tex – FI07663p, Drosophila melanogaster

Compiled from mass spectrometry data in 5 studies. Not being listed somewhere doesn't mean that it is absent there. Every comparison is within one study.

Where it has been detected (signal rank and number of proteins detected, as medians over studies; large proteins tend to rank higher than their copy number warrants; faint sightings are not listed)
  prepupa [rank 2200 of 6900 (1 study)]
  larva [rank 2200 of 5000 (1 study)]
  S2R+ cells [rank 2600 of 4200 (1 study)]

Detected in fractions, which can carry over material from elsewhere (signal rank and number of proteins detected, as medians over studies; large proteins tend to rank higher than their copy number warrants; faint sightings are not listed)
  embryo, nucleus [rank 380 of 3600 (1 study)]
  L2-4 cells, chromatin [rank 540 of 3400 (1 study)]

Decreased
  heterozygous dilp1 mutation vs mtDNA mutator alone — whole third instar Drosophila melanogaster larvae — 2.4× (n=4)